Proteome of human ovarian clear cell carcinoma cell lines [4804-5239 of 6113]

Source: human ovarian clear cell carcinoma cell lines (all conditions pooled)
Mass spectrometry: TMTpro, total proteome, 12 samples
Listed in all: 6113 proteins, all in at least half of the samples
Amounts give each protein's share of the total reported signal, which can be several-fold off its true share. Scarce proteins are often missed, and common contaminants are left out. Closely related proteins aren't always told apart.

WRN (Bifunctional 3'-5' exonuclease/ATP-dependent helicase WRN): 31 ppm; RILPL1 (RILP-like protein 1): 31 ppm; RPAP2 (Putative RNA polymerase II subunit B1 CTD phosphatase RPAP2): 31 ppm; GALK2 (N-acetylgalactosamine kinase): 31 ppm; ASF1A (Histone chaperone ASF1A): 31 ppm; TSC22D1 (TSC22 domain family protein 1): 31 ppm; MIB1 (E3 ubiquitin-protein ligase MIB1): 31 ppm; PWWP2A (PWWP domain-containing protein 2A): 31 ppm; PREX2 (Phosphatidylinositol 3,4,5-trisphosphate-dependent Rac exchanger 2 protein): 31 ppm; UGCG (Ceramide glucosyltransferase): 31 ppm; TRAPPC2B (Trafficking protein particle complex subunit 2B): 31 ppm.
MSANTD2 (Myb/SANT-like DNA-binding domain-containing protein 2): 31 ppm; RAB11B (Ras-related protein Rab-11B): 31 ppm; FBXL12 (F-box/LRR-repeat protein 12): 31 ppm; MTERF3 (Transcription termination factor 3, mitochondrial): 31 ppm; PHF8 (Histone lysine demethylase PHF8): 31 ppm; C3 (Complement C3): 31 ppm; LYRM7 (Complex III assembly factor LYRM7): 31 ppm; DNAJC15 (DnaJ homolog subfamily C member 15): 31 ppm; FKBPL (FK506-binding protein-like): 31 ppm; WWP1 (NEDD4-like E3 ubiquitin-protein ligase WWP1): 31 ppm; COQ6 (Ubiquinone biosynthesis monooxygenase COQ6, mitochondrial): 31 ppm.
SIRT6 (NAD-dependent protein deacylase sirtuin-6): 31 ppm; CRLF3 (Cytokine receptor-like factor 3): 31 ppm; TLK2 (Serine/threonine-protein kinase tousled-like 2): 31 ppm; ELMOD2 (ELMO domain-containing protein 2): 31 ppm; C2orf69 (Mitochondrial protein C2orf69): 31 ppm; UPF3B (Regulator of nonsense transcripts 3B): 31 ppm; RHOF (Rho-related GTP-binding protein RhoF): 31 ppm; GDPD1 (Lysophospholipase D GDPD1): 31 ppm; CAPN15 (Calpain-15): 31 ppm; SIN3B (Paired amphipathic helix protein Sin3b): 31 ppm; SLC25A29 (Mitochondrial basic amino acids transporter): 31 ppm.
MT2A (Metallothionein-2): 30 ppm; NKTR (NK-tumor recognition protein): 30 ppm; ACSL5 (Long-chain-fatty-acid--CoA ligase 5): 30 ppm; MED22 (Mediator of RNA polymerase II transcription subunit 22): 30 ppm; FADS1 (Acyl-CoA (8-3)-desaturase): 30 ppm; METTL9 (Protein-L-histidine N-pros-methyltransferase): 30 ppm; TIMM17B (Mitochondrial import inner membrane translocase subunit Tim17-B): 30 ppm; WASHC2C (WASH complex subunit 2C): 30 ppm; SEC11C (Signal peptidase complex catalytic subunit SEC11C): 30 ppm; Mgu (Uroporphyrinogen-III synthase): 30 ppm; MED30 (Mediator of RNA polymerase II transcription subunit 30): 30 ppm.
CANT1 (Soluble calcium-activated nucleotidase 1): 30 ppm; MRPL34 (Large ribosomal subunit protein bL34m): 30 ppm; IRF2 (Interferon regulatory factor 2): 30 ppm; DPF2 (Zinc finger protein ubi-d4): 30 ppm; FUNDC2 (FUN14 domain-containing protein 2): 30 ppm; TMED3 (Transmembrane emp24 domain-containing protein 3): 30 ppm; PPP2R5C (Serine/threonine-protein phosphatase 2A 56 kDa regulatory subunit gamma isoform): 30 ppm; POLK (DNA polymerase kappa): 30 ppm; ACTBL2 (Beta-actin-like protein 2): 30 ppm; RAD51AP1 (RAD51-associated protein 1): 30 ppm; PSEN1 (Presenilin-1): 30 ppm.
SGTB (Small glutamine-rich tetratricopeptide repeat-containing protein beta): 30 ppm; IFT25 (Intraflagellar transport protein 25 homolog): 30 ppm; POLR3G (DNA-directed RNA polymerase III subunit RPC7): 30 ppm; RFX5 (DNA-binding protein RFX5): 30 ppm; SFXN2 (Sideroflexin-2): 30 ppm; MNT (Max-binding protein MNT): 30 ppm; AVEN (Cell death regulator Aven): 30 ppm; SLC35A1 (CMP-sialic acid transporter): 30 ppm; TMX4 (Thioredoxin-related transmembrane protein 4): 30 ppm; TRMT61A (tRNA (adenine(58)-N(1))-methyltransferase catalytic subunit TRMT61A): 30 ppm; GCHFR (GTP cyclohydrolase 1 feedback regulatory protein): 30 ppm.
SPNS1 (Protein spinster homolog 1): 30 ppm; TEAD1 (Transcriptional enhancer factor TEF-1): 30 ppm; KLC4 (Kinesin light chain 4): 30 ppm; DAP (Death-associated protein 1): 30 ppm; FASTKD1 (FAST kinase domain-containing protein 1, mitochondrial): 30 ppm; GPATCH1 (G patch domain-containing protein 1): 30 ppm; CDCA5 (Sororin): 29 ppm; GGA3 (ADP-ribosylation factor-binding protein GGA3): 29 ppm; USP22 (Ubiquitin carboxyl-terminal hydrolase 22): 29 ppm; DIS3L (DIS3-like exonuclease 1): 29 ppm; DOCK6 (Dedicator of cytokinesis protein 6): 29 ppm.
AFTPH (Aftiphilin): 29 ppm; KIF16B (Kinesin-like protein KIF16B): 29 ppm; EDEM3 (ER degradation-enhancing alpha-mannosidase-like protein 3): 29 ppm; PEX6 (Peroxisomal ATPase PEX6): 29 ppm; ZNF579 (Zinc finger protein 579): 29 ppm; FBXO21 (F-box only protein 21): 29 ppm; UCKL1 (Uridine-cytidine kinase-like 1): 29 ppm; ARG2 (Arginase-2, mitochondrial): 29 ppm; YPEL5 (Protein yippee-like 5): 29 ppm; RERE (Arginine-glutamic acid dipeptide repeats protein): 29 ppm; FMNL3 (Formin-like protein 3): 29 ppm.
EPDR1 (Mammalian ependymin-related protein 1): 29 ppm; FMC1 (Protein FMC1 homolog): 29 ppm; PRKAB2 (5'-AMP-activated protein kinase subunit beta-2): 29 ppm; RSL24D1 (Probable ribosome biogenesis protein RLP24): 29 ppm; SLC25A17 (Peroxisomal membrane protein PMP34): 29 ppm; NDUFA3 (NADH dehydrogenase [ubiquinone] 1 alpha subcomplex subunit 3): 29 ppm; LRCH3 (DISP complex protein LRCH3): 29 ppm; PHF23 (PHD finger protein 23): 29 ppm; INIP (SOSS complex subunit C): 29 ppm; CCDC97 (Coiled-coil domain-containing protein 97): 29 ppm; NDUFV3 (NADH dehydrogenase [ubiquinone] flavoprotein 3, mitochondrial): 29 ppm.
TCF3 (Transcription factor E2-alpha): 29 ppm; LCMT2 (tRNA wybutosine-synthesizing protein 4): 29 ppm; LIMK1 (LIM domain kinase 1): 29 ppm; CCDC117 (Coiled-coil domain-containing protein 117): 29 ppm; EIF1AD (Probable RNA-binding protein EIF1AD): 29 ppm; AGA (N(4)-(beta-N-acetylglucosaminyl)-L-asparaginase): 29 ppm; TAF12 (Transcription initiation factor TFIID subunit 12): 29 ppm; DGUOK (Deoxyguanosine kinase, mitochondrial): 29 ppm; PRXL2B (Prostamide/prostaglandin F synthase): 29 ppm; PUS3 (tRNA pseudouridine(38/39) synthase): 29 ppm; SYF2 (Pre-mRNA-splicing factor SYF2): 29 ppm.
SLC12A9 (Solute carrier family 12 member 9): 29 ppm; SUDS3 (Sin3 histone deacetylase corepressor complex component SDS3): 29 ppm; FHIT (Bis(5'-adenosyl)-triphosphatase): 29 ppm; TMCO4 (Transmembrane and coiled-coil domain-containing protein 4): 29 ppm; MGA (MAX gene-associated protein): 29 ppm; FAM204A (Protein FAM204A): 29 ppm; ABL1 (Tyrosine-protein kinase ABL1): 29 ppm; CHCHD1 (Small ribosomal subunit protein mS37): 29 ppm; RABGEF1 (Rab5 GDP/GTP exchange factor): 29 ppm; CST3 (Cystatin-C): 28 ppm; TAX1BP3 (Tax1-binding protein 3): 28 ppm.
BBX (HMG box transcription factor BBX): 28 ppm; CYBC1 (Cytochrome b-245 chaperone 1): 28 ppm; HERC1 (Probable E3 ubiquitin-protein ligase HERC1): 28 ppm; FBXW11 (F-box/WD repeat-containing protein 11): 28 ppm; RHOC (Rho-related GTP-binding protein RhoC): 28 ppm; WDR55 (WD repeat-containing protein 55): 28 ppm; FHL3 (Four and a half LIM domains protein 3): 28 ppm; ERO1B (ERO1-like protein beta): 28 ppm; POGLUT1 (Protein O-glucosyltransferase 1): 28 ppm; NOL4L (Nucleolar protein 4-like): 28 ppm; GPAA1 (GPI-anchor transamidase component GPAA1): 28 ppm.
DIAPH3 (Protein diaphanous homolog 3): 28 ppm; MECR (Enoyl-[acyl-carrier-protein] reductase, mitochondrial): 28 ppm; BCORL1 (BCL-6 corepressor-like protein 1): 28 ppm; SLC39A14 (Metal cation symporter ZIP14): 28 ppm; GMEB1 (Glucocorticoid modulatory element-binding protein 1): 28 ppm; ABI2 (Abl interactor 2): 28 ppm; UQCC1 (Ubiquinol-cytochrome c reductase complex assembly factor 1): 28 ppm; MTERF4 (Transcription termination factor 4, mitochondrial): 28 ppm; DNASE2 (Deoxyribonuclease-2-alpha): 28 ppm; VRK3 (Serine/threonine-protein kinase VRK3): 28 ppm; UBE2R2 (Ubiquitin-conjugating enzyme E2 R2): 28 ppm.
DERPC (Decreased expression in renal and prostate cancer protein): 28 ppm; MTM1 (Myotubularin): 28 ppm; PTP4A1 (Protein tyrosine phosphatase type IVA 1): 28 ppm; PROCR (Endothelial protein C receptor): 28 ppm; LSM7 (U6 snRNA-associated Sm-like protein LSm7): 28 ppm; ICMT (Protein-S-isoprenylcysteine O-methyltransferase): 28 ppm; CCDC8 (Coiled-coil domain-containing protein 8): 28 ppm; TOM1L1 (TOM1-like protein 1): 28 ppm; TRMT61B (tRNA (adenine(58)-N(1))-methyltransferase, mitochondrial): 28 ppm; YJU2 (Splicing factor YJU2): 28 ppm; ARL14EP (ARL14 effector protein): 28 ppm.
MCRS1 (Microspherule protein 1): 28 ppm; RPP14 (Ribonuclease P protein subunit p14): 28 ppm; PTCD2 (Pentatricopeptide repeat-containing protein 2, mitochondrial): 28 ppm; PDRG1 (p53 and DNA damage-regulated protein 1): 28 ppm; SCML2 (Sex comb on midleg-like protein 2): 28 ppm; ZRSR2 (U2 small nuclear ribonucleoprotein auxiliary factor 35 kDa subunit-related protein 2): 28 ppm; RPS27L (Ribosomal protein eS27-like): 28 ppm; IFRD1 (Interferon-related developmental regulator 1): 28 ppm; FBXL20 (F-box/LRR-repeat protein 20): 27 ppm; ING3 (Inhibitor of growth protein 3): 27 ppm; TAF10 (Transcription initiation factor TFIID subunit 10): 27 ppm.
ZCCHC9 (Zinc finger CCHC domain-containing protein 9): 27 ppm; CNOT8 (CCR4-NOT transcription complex subunit 8): 27 ppm; PAN2 (PAN2-PAN3 deadenylation complex catalytic subunit PAN2): 27 ppm; PKNOX1 (Homeobox protein PKNOX1): 27 ppm; KRAS (GTPase KRas): 27 ppm; LENG1 (Leukocyte receptor cluster member 1): 27 ppm; SLC25A6 (ADP/ATP translocase 3): 27 ppm; GPN1 (GPN-loop GTPase 1): 27 ppm; TAF6L (TAF6-like RNA polymerase II p300/CBP-associated factor-associated factor 65 kDa subunit 6L): 27 ppm; IQGAP2 (Ras GTPase-activating-like protein IQGAP2): 27 ppm; COMTD1 (Catechol O-methyltransferase domain-containing protein 1): 27 ppm.
CDS2 (Phosphatidate cytidylyltransferase 2): 27 ppm; C1GALT1C1 (C1GALT1-specific chaperone 1): 27 ppm; YIPF4 (Protein YIPF4): 27 ppm; TUT1 (Speckle targeted PIP5K1A-regulated poly(A) polymerase): 27 ppm; BRD3 (Bromodomain-containing protein 3): 27 ppm; SLBP (Histone RNA hairpin-binding protein): 27 ppm; SHANK2 (SH3 and multiple ankyrin repeat domains protein 2): 27 ppm; ATG2A (Autophagy-related protein 2 homolog A): 27 ppm; YIPF3 (Protein YIPF3): 27 ppm; MAPKAPK3 (MAP kinase-activated protein kinase 3): 27 ppm; ALG2 (Alpha-1,3/1,6-mannosyltransferase ALG2): 27 ppm.
CAMK1 (Calcium/calmodulin-dependent protein kinase type 1): 27 ppm; ELP4 (Elongator complex protein 4): 27 ppm; COX11 (Cytochrome c oxidase assembly protein COX11, mitochondrial): 27 ppm; E4F1 (Transcription factor E4F1): 27 ppm; PRAG1 (Inactive tyrosine-protein kinase PRAG1): 27 ppm; ELP6 (Elongator complex protein 6): 27 ppm; WIPI2 (WD repeat domain phosphoinositide-interacting protein 2): 27 ppm; VMA12 (Vacuolar ATPase assembly protein VMA12): 27 ppm; HTRA2 (Serine protease HTRA2, mitochondrial): 27 ppm; RMND5A (E3 ubiquitin-protein transferase RMND5A): 27 ppm; BECN1 (Beclin-1): 27 ppm.
MT-ATP6 (ATP synthase F(0) complex subunit a): 27 ppm; AMOTL2 (Angiomotin-like protein 2): 27 ppm; ACD (Adrenocortical dysplasia protein homolog): 27 ppm; SYTL4 (Synaptotagmin-like protein 4): 27 ppm; HEMK2 (Methyltransferase HEMK2): 27 ppm; TECPR2 (Tectonin beta-propeller repeat-containing protein 2): 27 ppm; L1RE1 (LINE-1 retrotransposable element ORF1 protein): 27 ppm; DCAF6 (DDB1- and CUL4-associated factor 6): 27 ppm; ZNF629 (Zinc finger protein 629): 27 ppm; EOGT (EGF domain-specific O-linked N-acetylglucosamine transferase): 27 ppm; BTBD2 (BTB/POZ domain-containing protein 2): 27 ppm.
SHARPIN (Sharpin): 27 ppm; ANGEL2 (Protein angel homolog 2): 27 ppm; CASKIN2 (Caskin-2): 27 ppm; MBNL1 (Muscleblind-like protein 1): 27 ppm; ATF1 (Cyclic AMP-dependent transcription factor ATF-1): 27 ppm; TTL (Tubulin--tyrosine ligase): 27 ppm; CSGALNACT1 (Chondroitin sulfate N-acetylgalactosaminyltransferase 1): 27 ppm; TPRG1L (Tumor protein p63-regulated gene 1-like protein): 27 ppm; C5orf22 (UPF0489 protein C5orf22): 27 ppm; CHLSN (Protein cholesin): 27 ppm; SETX (Probable helicase senataxin): 27 ppm.
UBE2A (Ubiquitin-conjugating enzyme E2 A): 27 ppm; TMEM147 (BOS complex subunit TMEM147): 27 ppm; MINDY3 (Ubiquitin carboxyl-terminal hydrolase MINDY-3): 27 ppm; CLDN1 (Claudin-1): 27 ppm; USP54 (Ubiquitin carboxyl-terminal hydrolase 54): 27 ppm; FAM120C (Constitutive coactivator of PPAR-gamma-like protein 2): 26 ppm; RUFY3 (Protein RUFY3): 26 ppm; TRAFD1 (TRAF-type zinc finger domain-containing protein 1): 26 ppm; TUBGCP4 (Gamma-tubulin complex component 4): 26 ppm; PROSER1 (Proline and serine-rich protein 1): 26 ppm; ZNF48 (Zinc finger protein 48): 26 ppm.
WDR41 (WD repeat-containing protein 41): 26 ppm; NXT1 (NTF2-related export protein 1): 26 ppm; NUMBL (Numb-like protein): 26 ppm; PPP1R11 (E3 ubiquitin-protein ligase PPP1R11): 26 ppm; SLC5A6 (Sodium-dependent multivitamin transporter): 26 ppm; DCAF11 (DDB1- and CUL4-associated factor 11): 26 ppm; TMEM223 (Transmembrane protein 223): 26 ppm; RSPRY1 (RING finger and SPRY domain-containing protein 1): 26 ppm; LSM8 (U6 snRNA-associated Sm-like protein LSm8): 26 ppm; RABEP2 (Rab GTPase-binding effector protein 2): 26 ppm; MOB2 (MOB kinase activator 2): 26 ppm.
NOTCH1 (Neurogenic locus notch homolog protein 1): 26 ppm; ATP5MK (ATP synthase F(0) complex subunit k, mitochondrial): 26 ppm; TAF7 (Transcription initiation factor TFIID subunit 7): 26 ppm; APPBP2 (Amyloid protein-binding protein 2): 26 ppm; POMGNT1 (Protein O-linked-mannose beta-1,2-N-acetylglucosaminyltransferase 1): 26 ppm; B3GALT5 (Beta-1,3-galactosyltransferase 5): 26 ppm; PLP2 (Proteolipid protein 2): 26 ppm; ID4 (DNA-binding protein inhibitor ID-4): 26 ppm; ARL6 (ADP-ribosylation factor-like protein 6): 26 ppm; HOMER1 (Homer protein homolog 1): 26 ppm; WDR76 (WD repeat-containing protein 76): 26 ppm.
ASDURF (ASNSD1 upstream open reading frame protein): 26 ppm; C1GALT1 (Glycoprotein-N-acetylgalactosamine 3-beta-galactosyltransferase 1): 26 ppm; PRRX2 (Paired mesoderm homeobox protein 2): 26 ppm; RMND1 (Required for meiotic nuclear division protein 1 homolog): 26 ppm; MIF4GD (MIF4G domain-containing protein): 26 ppm; AAMDC (Mth938 domain-containing protein): 26 ppm; LONP2 (Lon protease homolog 2, peroxisomal): 26 ppm; SLC25A30 (Kidney mitochondrial carrier protein 1): 26 ppm; TBC1D22A (TBC1 domain family member 22A): 26 ppm; RAB3A (Ras-related protein Rab-3A): 26 ppm; DCUN1D3 (DCN1-like protein 3): 26 ppm.
MADD (MAP kinase-activating death domain protein): 26 ppm; PTPN9 (Tyrosine-protein phosphatase non-receptor type 9): 26 ppm; DHRS4L1 (Putative dehydrogenase/reductase SDR family member 4-like 1): 26 ppm; THEM4 (Acyl-coenzyme A thioesterase THEM4): 26 ppm; H2AC25 (Histone H2A type 3): 26 ppm; DIP2A (Disco-interacting protein 2 homolog A): 25 ppm; CARD19 (Caspase recruitment domain-containing protein 19): 25 ppm; PDSS1 (All trans-polyprenyl-diphosphate synthase PDSS1): 25 ppm; ABHD12 (Lysophosphatidylserine lipase ABHD12): 25 ppm; HAX1 (HCLS1-associated protein X-1): 25 ppm; ARV1 (Protein ARV1): 25 ppm.
RBMXL1 (RNA binding motif protein, X-linked-like-1): 25 ppm; PSMC3IP (Homologous-pairing protein 2 homolog): 25 ppm; ANK2 (Ankyrin-2): 25 ppm; NCK2 (Cytoplasmic protein NCK2): 25 ppm; MKRN1 (E3 ubiquitin-protein ligase makorin-1): 25 ppm; LDLR (Low-density lipoprotein receptor): 25 ppm; LRCH1 (Leucine-rich repeat and calponin homology domain-containing protein 1): 25 ppm; IRAK1 (Interleukin-1 receptor-associated kinase 1): 25 ppm; PIP4P2 (Type 2 phosphatidylinositol 4,5-bisphosphate 4-phosphatase): 25 ppm; REXO1 (RNA exonuclease 1 homolog): 25 ppm; NUDT1 (Oxidized purine nucleoside triphosphate hydrolase): 25 ppm.
FTSJ1 (tRNA (cytidine(32)/guanosine(34)-2'-O)-methyltransferase): 25 ppm; PLPP2 (Phospholipid phosphatase 2): 25 ppm; SEPHS2 (Selenide, water dikinase 2): 25 ppm; LRRC41 (Leucine-rich repeat-containing protein 41): 25 ppm; APH1A (Gamma-secretase subunit APH-1A): 25 ppm; MRTFA (Myocardin-related transcription factor A): 25 ppm; RAMAC (RNA guanine-N7 methyltransferase activating subunit): 25 ppm; RAB20 (Ras-related protein Rab-20): 25 ppm; MYO19 (Unconventional myosin-XIX): 25 ppm; VPS37A (Vacuolar protein sorting-associated protein 37A): 25 ppm; HOOK2 (Protein Hook homolog 2): 25 ppm.
KATNB1 (Katanin p80 WD40 repeat-containing subunit B1): 25 ppm; TJAP1 (Tight junction-associated protein 1): 25 ppm; PSMG3 (Proteasome assembly chaperone 3): 25 ppm; CRBN (Protein cereblon): 25 ppm; GHDC (GH3 domain-containing protein): 25 ppm; SKA1 (SKA complex subunit 1): 25 ppm; BRDT (Bromodomain testis-specific protein): 25 ppm; DCAF7 (DDB1- and CUL4-associated factor 7): 25 ppm; MAP1LC3B (Microtubule-associated protein 1 light chain 3 beta): 25 ppm; POLR2K (DNA-directed RNA polymerases I, II, and III subunit RPABC4): 25 ppm; AP4E1 (AP-4 complex subunit epsilon-1): 25 ppm.
ODF2 (Outer dense fiber protein 2): 25 ppm; MLST8 (Target of rapamycin complex subunit LST8): 25 ppm; MREG (Melanoregulin): 25 ppm; DNER (Delta and Notch-like epidermal growth factor-related receptor): 25 ppm; MRPS21 (Small ribosomal subunit protein bS21m): 25 ppm; FKBP7 (Peptidyl-prolyl cis-trans isomerase FKBP7): 25 ppm; ADGRL2 (Adhesion G protein-coupled receptor L2): 25 ppm; ZNF428 (Zinc finger protein 428): 25 ppm; PDLIM2 (PDZ and LIM domain protein 2): 25 ppm; HAUS2 (HAUS augmin-like complex subunit 2): 25 ppm; FBXO5 (F-box only protein 5): 25 ppm.
NECTIN3 (Nectin-3): 25 ppm; TRAPPC9 (Trafficking protein particle complex subunit 9): 25 ppm; NDUFA6 (NADH dehydrogenase [ubiquinone] 1 alpha subcomplex subunit 6): 24 ppm; RING1 (E3 ubiquitin-protein ligase RING1): 24 ppm; HGD (Homogentisate 1,2-dioxygenase): 24 ppm; C1orf198 (Uncharacterized protein C1orf198): 24 ppm; LCA5 (Lebercilin): 24 ppm; AP1S2 (AP-1 complex subunit sigma-2): 24 ppm; SCAPER (S phase cyclin A-associated protein in the endoplasmic reticulum): 24 ppm; VPS13A (Intermembrane lipid transfer protein VPS13A): 24 ppm; STIM1 (Stromal interaction molecule 1): 24 ppm.
ASXL1 (Polycomb group protein ASXL1): 24 ppm; SLC31A1 (High affinity copper uptake protein 1): 24 ppm; DDRGK1 (DDRGK domain-containing protein 1): 24 ppm; BBS4 (BBSome complex member BBS4): 24 ppm; STARD13 (StAR-related lipid transfer protein 13): 24 ppm; ATG2B (Autophagy-related protein 2 homolog B): 24 ppm; DDHD2 (Triacylglycerol hydrolase DDHD2): 24 ppm; TTC39B (Tetratricopeptide repeat protein 39B): 24 ppm; PASK (PAS domain-containing serine/threonine-protein kinase): 24 ppm; NFKBIE (NF-kappa-B inhibitor epsilon): 24 ppm; NCK1 (SH2/SH3 adapter protein NCK1): 24 ppm.
TFCP2 (Alpha-globin transcription factor CP2): 24 ppm; BOK (Bcl-2-related ovarian killer protein): 24 ppm; SECISBP2L (Selenocysteine insertion sequence-binding protein 2-like): 24 ppm; PLXNB1 (Plexin-B1): 24 ppm; EIF4EBP2 (Eukaryotic translation initiation factor 4E-binding protein 2): 24 ppm; RNF13 (E3 ubiquitin-protein ligase RNF13): 24 ppm; NCKIPSD (NCK-interacting protein with SH3 domain): 24 ppm; TRADD (Tumor necrosis factor receptor type 1-associated DEATH domain protein): 24 ppm; CCDC167 (Coiled-coil domain-containing protein 167): 24 ppm; ZNF85 (Zinc finger protein 85): 24 ppm; PLCD3 (1-phosphatidylinositol 4,5-bisphosphate phosphodiesterase delta-3): 24 ppm.
CCNYL1 (Cyclin-Y-like protein 1): 24 ppm; TNFRSF10B (Tumor necrosis factor receptor superfamily member 10B): 24 ppm; YIF1A (Protein YIF1A): 24 ppm; HYPK (Huntingtin-interacting protein K): 24 ppm; RAB22A (Ras-related protein Rab-22A): 24 ppm; BRAF (Serine/threonine-protein kinase B-raf): 24 ppm; USP25 (Ubiquitin carboxyl-terminal hydrolase 25): 24 ppm; CMC4 (Cx9C motif-containing protein 4): 24 ppm; POLR2M (DNA-directed RNA polymerase II subunit GRINL1A): 24 ppm; MANEA (Glycoprotein endo-alpha-1,2-mannosidase): 24 ppm; C7orf25 (UPF0415 protein C7orf25): 24 ppm.
CUTC (Copper homeostasis protein cutC homolog): 24 ppm; NBDY (Negative regulator of P-body association): 24 ppm; LIN54 (Protein lin-54 homolog): 24 ppm; WIPI1 (WD repeat domain phosphoinositide-interacting protein 1): 24 ppm; SPG11 (Spatacsin): 24 ppm; GATD1 (Glutamine amidotransferase-like class 1 domain-containing protein 1): 24 ppm; ZYG11B (Protein zyg-11 homolog B): 24 ppm; OSTM1 (Osteopetrosis-associated transmembrane protein 1): 24 ppm; FITM2 (Acyl-coenzyme A diphosphatase FITM2): 24 ppm; PAPOLG (Poly(A) polymerase gamma): 24 ppm; EIF4EBP1 (Eukaryotic translation initiation factor 4E-binding protein 1): 24 ppm.
EXT2 (Exostosin-2): 24 ppm; MCAT (Malonyl-CoA-acyl carrier protein transacylase, mitochondrial): 24 ppm; FAM210B (Protein FAM210B, mitochondrial): 24 ppm; RNASEH2C (Ribonuclease H2 subunit C): 24 ppm; PRSS56 (Serine protease 56): 24 ppm; ENDOG (Endonuclease G, mitochondrial): 24 ppm; YIF1B (Protein YIF1B): 24 ppm; RPL26L1 (Ribosomal protein uL24-like): 24 ppm; CA5B (Carbonic anhydrase 5B, mitochondrial): 24 ppm; DNAL1 (Dynein axonemal light chain 1): 24 ppm; MBLAC2 (Acyl-coenzyme A thioesterase MBLAC2): 24 ppm.
FNIP1 (Folliculin-interacting protein 1): 23 ppm; EXOG (Nuclease EXOG, mitochondrial): 23 ppm; SYVN1 (E3 ubiquitin-protein ligase synoviolin): 23 ppm; AKAP10 (A-kinase anchor protein 10, mitochondrial): 23 ppm; SYNJ1 (Synaptojanin-1): 23 ppm; VKORC1L1 (Vitamin K epoxide reductase complex subunit 1-like protein 1): 23 ppm; KCTD9 (BTB/POZ domain-containing protein KCTD9): 23 ppm; OSGEPL1 (tRNA N6-adenosine threonylcarbamoyltransferase, mitochondrial): 23 ppm; GAMT (Guanidinoacetate N-methyltransferase): 23 ppm; TRIT1 (tRNA dimethylallyltransferase): 23 ppm; MRS2 (Magnesium transporter MRS2 homolog, mitochondrial): 23 ppm.
B3GAT3 (Galactosylgalactosylxylosylprotein 3-beta-glucuronosyltransferase 3): 23 ppm; SFT2D3 (Vesicle transport protein SFT2C): 23 ppm; STON2 (Stonin-2): 23 ppm; MAP7 (Ensconsin): 23 ppm; PDF (Peptide deformylase, mitochondrial): 23 ppm; RBM6 (RNA-binding protein 6): 23 ppm; POLR3C (DNA-directed RNA polymerase III subunit RPC3): 23 ppm; SRXN1 (Sulfiredoxin-1): 23 ppm; TOP3A (DNA topoisomerase 3-alpha): 23 ppm; NFX1 (Transcriptional repressor NF-X1): 23 ppm; CKAP2L (Cytoskeleton-associated protein 2-like): 23 ppm.
RUFY2 (RUN and FYVE domain-containing protein 2): 23 ppm; HRAS (GTPase HRas): 23 ppm; ZNF330 (Zinc finger protein 330): 23 ppm; HINT3 (Adenosine 5'-monophosphoramidase HINT3): 23 ppm; N4BP2 (NEDD4-binding protein 2): 23 ppm; BLOC1S5 (Biogenesis of lysosome-related organelles complex 1 subunit 5): 23 ppm; SERF2 (Small EDRK-rich factor 2): 23 ppm; CDC45 (Cell division control protein 45 homolog): 23 ppm; BMI1 (Polycomb complex protein BMI-1): 23 ppm; POLR3E (DNA-directed RNA polymerase III subunit RPC5): 23 ppm; SETD1A (Histone-lysine N-methyltransferase SETD1A): 23 ppm.
ZNF593 (Zinc finger protein 593): 23 ppm; COMMD6 (COMM domain-containing protein 6): 23 ppm; TBC1D8 (TBC1 domain family member 8): 23 ppm; DCBLD2 (Discoidin, CUB and LCCL domain-containing protein 2): 23 ppm; UBP1 (Upstream-binding protein 1): 23 ppm; ZFX (Zinc finger X-chromosomal protein): 23 ppm; FOXK2 (Forkhead box protein K2): 23 ppm; MOCS3 (Adenylyltransferase and sulfurtransferase MOCS3): 23 ppm; MYADM (Myeloid-associated differentiation marker): 23 ppm; RAI1 (Retinoic acid-induced protein 1): 23 ppm; MCRIP2 (MAPK regulated corepressor interacting protein 2): 23 ppm.
BPGM (Bisphosphoglycerate mutase): 23 ppm; MON1B (Vacuolar fusion protein MON1 homolog B): 23 ppm; GINS2 (DNA replication complex GINS protein PSF2): 23 ppm; MLLT11 (Protein AF1q): 23 ppm; TMEM50A (Transmembrane protein 50A): 23 ppm; DNLZ (DNL-type zinc finger protein): 23 ppm; OXNAD1 (Oxidoreductase NAD-binding domain-containing protein 1): 23 ppm.